Title: Cricetulus griseus Slc9a3r1 – Na(+)/H(+) exchange regulatory cofactor NHE-RF

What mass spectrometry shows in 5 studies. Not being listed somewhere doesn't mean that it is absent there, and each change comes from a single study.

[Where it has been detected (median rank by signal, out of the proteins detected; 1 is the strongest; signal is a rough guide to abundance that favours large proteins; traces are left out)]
- CHO-K1 cells — rank 420 of 3000 (5 studies, 100 to 890)
- CHO-K1GS cells — rank 740 of 4700 (1 study)

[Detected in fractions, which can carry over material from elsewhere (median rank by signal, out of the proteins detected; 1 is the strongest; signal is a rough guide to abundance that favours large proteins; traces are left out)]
- CHO-K1 cells, microvesicles — rank 27 of 300 (1 study)